LOC100802280 (UDP-glucose 6-dehydrogenase), Glycine max

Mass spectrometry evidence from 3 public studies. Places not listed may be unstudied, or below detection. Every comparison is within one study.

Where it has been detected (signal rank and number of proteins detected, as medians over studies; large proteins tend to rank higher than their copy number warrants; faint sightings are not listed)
- radicle: rank 1100 of 3100 (1 study)
- root: rank 2100 of 5500 (1 study)
- leaf: rank 4800 of 7200 (1 study)